Solanum lycopersicum A0A3Q7EQ38, phosphoribosylamine--glycine ligase

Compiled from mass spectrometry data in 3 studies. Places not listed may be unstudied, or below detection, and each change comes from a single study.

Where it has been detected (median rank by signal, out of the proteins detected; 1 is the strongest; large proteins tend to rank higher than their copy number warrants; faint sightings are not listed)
- leaf	no. 37 of 2100 (1 study)
- stamen	no. 54 of 2100 (1 study)

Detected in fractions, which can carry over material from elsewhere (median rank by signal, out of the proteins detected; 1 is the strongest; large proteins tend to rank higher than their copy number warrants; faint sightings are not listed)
- phloem exudate	no. 54 of 1900 (1 study)